# Homo sapiens SLC5A4 Probable glucose sensor protein SLC5A4

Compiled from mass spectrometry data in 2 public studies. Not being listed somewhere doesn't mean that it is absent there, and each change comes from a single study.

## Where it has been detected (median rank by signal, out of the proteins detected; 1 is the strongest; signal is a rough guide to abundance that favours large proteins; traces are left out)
• SK-MEL-239 cells | rank 860 of 4700 (1 study)
• jejunal mucosa | rank 2700 of 6400 (1 study)
• jejunal enterocytes | rank 3000 of 6200 (1 study)

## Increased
• human jejunal enteroids derived from adult stem cells; basal-out suspension culture vs Matrigel culture, both in differentiation medium for 6 days: quantified only in Basal-out enteroids (n=4)